**PE P-18:0_22:5**

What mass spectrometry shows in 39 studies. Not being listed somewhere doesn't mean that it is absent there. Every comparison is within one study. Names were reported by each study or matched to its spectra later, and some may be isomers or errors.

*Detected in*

- blood plasma (Homo sapiens) | 4 studies
- liver (Mus musculus) | 4 studies
- blood plasma (Mus musculus) | 3 studies
- brain (Mus musculus) | 2 studies
- ear skin (Mus musculus) | 2 studies
- bone marrow-derived macrophages (Mus musculus) | 2 studies
- right ventricle (Ovis aries) | 2 studies
- blood plasma (Canis lupus familiaris) | 1 study
- 1771 cells (Canis lupus familiaris) | 1 study
- 17CM98 cells (Canis lupus familiaris) | 1 study
- Abram cells (Canis lupus familiaris) | 1 study
- Angus cells (Canis lupus familiaris) | 1 study
- Bliley cells (Canis lupus familiaris) | 1 study
- C2 cells (Canis lupus familiaris) | 1 study
- CML10C2 cells (Canis lupus familiaris) | 1 study
- CML6M cells (Canis lupus familiaris) | 1 study
- CMT12 cells (Canis lupus familiaris) | 1 study
- CMT27 cells (Canis lupus familiaris) | 1 study
- CTAC cells (Canis lupus familiaris) | 1 study
- Cindy-HSA cells (Canis lupus familiaris) | 1 study
- D17 cells (Canis lupus familiaris) | 1 study
- DH82 cells (Canis lupus familiaris) | 1 study
- Den-HSA cells (Canis lupus familiaris) | 1 study
- Gracie cells (Canis lupus familiaris) | 1 study
- HMPOS cells (Canis lupus familiaris) | 1 study
- Jones cells (Canis lupus familiaris) | 1 study
- Kinsey cells (Canis lupus familiaris) | 1 study
- McKinley cells (Canis lupus familiaris) | 1 study
- Moresco cells (Canis lupus familiaris) | 1 study
- Nike cells (Canis lupus familiaris) | 1 study
- OS24 cells (Canis lupus familiaris) | 1 study
- OSA8 cells (Canis lupus familiaris) | 1 study
- PARKS cells (Canis lupus familiaris) | 1 study
- SB cells (Canis lupus familiaris) | 1 study
- STSA-1 cells (Canis lupus familiaris) | 1 study
- Tyler1 cells (Canis lupus familiaris) | 1 study
- Tyler2 cells (Canis lupus familiaris) | 1 study
- Yamane cells (Canis lupus familiaris) | 1 study
- skeletal muscle (Danio rerio) | 1 study
- whole body (Haemonchus contortus) | 1 study
- HEK293 cells (Homo sapiens) | 1 study
- dedifferentiated liposarcoma cells (Homo sapiens) | 1 study
- subcutaneous adipose tissue (Homo sapiens) | 1 study
- visceral adipose tissue (Homo sapiens) | 1 study
- superior frontal grey matter (Homo sapiens) | 1 study
- superior frontal white matter (Homo sapiens) | 1 study
- superior parietal grey matter (Homo sapiens) | 1 study
- superior parietal white matter (Homo sapiens) | 1 study
- HCT116 spheroids (Homo sapiens) | 1 study
- HT-29 spheroids (Homo sapiens) | 1 study
- aortic valve (Homo sapiens) | 1 study
- U2OS cells (Homo sapiens) | 1 study
- MCF-7 cells (Homo sapiens) | 1 study
- T-47D cells (Homo sapiens) | 1 study
- A549 cells (Homo sapiens) | 1 study
- MIA PaCa-2 cells (Homo sapiens) | 1 study
- temporal cortex (Brodmann area 38) (Homo sapiens) | 1 study
- HT-1080 cells (Homo sapiens) | 1 study
- C2C12 cells (Mus musculus) | 1 study
- adrenal gland (Mus musculus) | 1 study
- brown adipose tissue (Mus musculus) | 1 study
- eye (Mus musculus) | 1 study
- kidney (Mus musculus) | 1 study
- skeletal muscle (Mus musculus) | 1 study
- small intestine (Mus musculus) | 1 study
- testis (Mus musculus) | 1 study
- white adipose tissue (Mus musculus) | 1 study
- heart (Mus musculus) | 1 study
- embryonic fibroblasts (Mus musculus) | 1 study
- heart ventricle (Mus musculus) | 1 study
- CD8+ T cells (Mus musculus) | 1 study
- mPDAC1 cells (Mus musculus) | 1 study
- pancreatic cancer cells (Mus musculus) | 1 study
- cerebrum (Mus musculus) | 1 study
- spleen (Myotis lucifugus) | 1 study
- spleen (Myotis lucifugus with Pseudogymnoascus destructans) | 1 study
- white adipose tissue (Myotis lucifugus) | 1 study

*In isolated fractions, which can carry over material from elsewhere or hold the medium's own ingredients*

- skeletal muscle, mitochondria (Homo sapiens) | 1 study
- heart, mitochondria (Mus musculus) | 1 study
- kidney cortex, mitochondria (Rattus norvegicus) | 1 study

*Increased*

- TLR3 ligand (24 h) vs untreated — bone marrow-derived macrophages differentiated in culture from C57BL/6J mice — 2-fold (n=4)
- TLR4 ligand (24 h) vs untreated — bone marrow-derived macrophages differentiated in culture from C57BL/6J mice — 1.8-fold (n=4)
- TLR9 ligand (24 h) vs untreated — bone marrow-derived macrophages differentiated in culture from C57BL/6J mice — 1.5-fold (n=4)
- TLR3 ligand (48 h) vs untreated — bone marrow-derived macrophages differentiated in culture from C57BL/6J mice — 1.5-fold (n=4)
- TLR3 ligand (48 h) vs untreated — bone marrow-derived macrophages from C57BL/6J mice — 1.9-fold (n=4)
- TLR4 ligand (48 h) vs untreated — bone marrow-derived macrophages from C57BL/6J mice — 1.6-fold (n=4)
- alkylglycerol diet vs standard chow, in dilated cardiomyopathy — ventricles of 26-week-old female mice — 1.5-fold (n=7)
- alkylglycerol diet vs standard chow, in dilated cardiomyopathy — ventricles of 26-week-old male mice — 1.6-fold (n=8)
- Fads2 knockout vs wild type — liver of 8-10 week old male C57BL/6J mice — 1.5-fold (n=3)
- giredestrant (7 days) vs DMSO — human MCF-7 breast cancer cells — 2.3-fold (n=4)
- giredestrant (14 days) vs DMSO — human MCF-7 breast cancer cells — 1.6-fold (n=4)
- giredestrant (1 nM, 7 days) vs DMSO — human MCF-7 breast cancer cells — 2.5-fold (n=4)
- palbociclib (200 nM, 7 days) vs DMSO — human MCF-7 breast cancer cells — 1.6-fold (n=4)
- giredestrant plus palbociclib (7 days) vs DMSO — human MCF-7 breast cancer cells — 4.7-fold (n=4)
- lipid-depleted vs lipid-replete serum, in RPMI — KrasG12D; Trp53-null mouse pancreatic ductal adenocarcinoma cells (mPDAC1) cultured in RPMI-1640 — 1.9-fold (n=3)
- arginine supplementation (1.149 mM) vs none, in TIFM with lipid-replete serum — KrasG12D; Trp53-null mouse pancreatic ductal adenocarcinoma cells (mPDAC1) cultured in TIFM supplemented with 1.149 mM arginine vs KrasG12D; Trp53-null mouse pancreatic ductal adenocarcinoma cells (mPDAC1) cultured in TIFM — 2.1-fold (n=3)
- Fads2 knockout vs wild type — skeletal muscle of 8-10 week old male C57BL/6J mice — 1.7-fold (n=3)
- palbociclib (200 nM, 7 days) vs DMSO — human T-47D breast cancer cells — 1.5-fold (n=4)
- giredestrant plus palbociclib (7 days) vs DMSO — human T-47D breast cancer cells — 1.5-fold (n=4)

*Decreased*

- calcific vs mildly diseased section — tricuspid aortic valve tissue from female patients with fibro-calcific aortic valve disease — 1.6-fold (n=6)
- Fads2 knockout vs wild type — brain of 8-10 week old male C57BL/6J mice — 3.5-fold (n=3)
- Fads2 knockout vs wild type — testis of 8-10 week old male C57BL/6J mice — 17-fold (n=3)